ETFA – Electron transfer flavoprotein subunit alpha, Macaca mulatta [F7GP40]

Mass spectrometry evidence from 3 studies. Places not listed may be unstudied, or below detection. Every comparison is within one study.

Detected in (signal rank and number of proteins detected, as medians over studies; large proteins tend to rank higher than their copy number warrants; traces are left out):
- liver: #65 of 4900 (1 study)
- kidney: #120 of 5900 (1 study)
- adrenal gland: #140 of 7100 (1 study)
- heart: #150 of 3300 (1 study)
- pancreas: #200 of 5300 (1 study)
- pituitary gland: #280 of 7200 (1 study)
- thymus: #280 of 6800 (1 study)
- duodenum: #310 of 5900 (1 study)
- stomach: #350 of 6600 (1 study)
- skin of back: #450 of 5300 (1 study)
- spleen: #500 of 6400 (1 study)
- hypothalamus: #510 of 6100 (1 study)
- cecum: #540 of 6500 (1 study)
- ileocecum: #540 of 5300 (1 study)
- hippocampus: #570 of 5800 (1 study)
- carotid artery: #510 of 4500 (1 study)
- thyroid gland: #560 of 5000 (1 study)
- facial skin: #470 of 3400 (1 study)
- supramarginal gyrus: #680 of 6200 (1 study)
- superior temporal gyrus: #750 of 6000 (1 study)
- frontal pole: #820 of 6000 (1 study)
- primary visual cortex: #380 of 1200 (1 study)
- fallopian tube: #910 of 6400 (1 study)
- aortic arch: #820 of 4800 (1 study)
- uterus: #820 of 4800 (1 study)
- dorsolateral prefrontal cortex: #390 of 1100 (1 study)
- skeletal muscle: #550 of 2000 (1 study)
- femoral vein: #720 of 3300 (1 study)
- entorhinal cortex: #460 of 1300 (1 study)
- lung: #1000 of 6200 (1 study)
- femoral artery: #830 of 3500 (1 study)
- ovary: #1000 of 4400 (1 study)
- seminal plasma: #920 of 1600 (1 study)